# Oryza sativa BIP103 – Proton pump-interactor BIP103

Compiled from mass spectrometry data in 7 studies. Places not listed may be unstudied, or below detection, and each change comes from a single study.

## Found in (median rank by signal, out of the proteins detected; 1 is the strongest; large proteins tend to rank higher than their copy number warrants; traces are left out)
seed — #750 of 6000 (1 study)
anther — #450 of 1700 (1 study)
cultured cells — #730 of 1900 (1 study)
leaf — #2700 of 6800 (4 studies, 1500 to 3900)
shoot — #2200 of 4300 (1 study)
shoot (Oryza sativa with Rhizoctonia solani) — #2500 of 4300 (1 study)

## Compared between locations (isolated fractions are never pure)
Oryza sativa; seed vs leaf: 4.7x higher (n=3)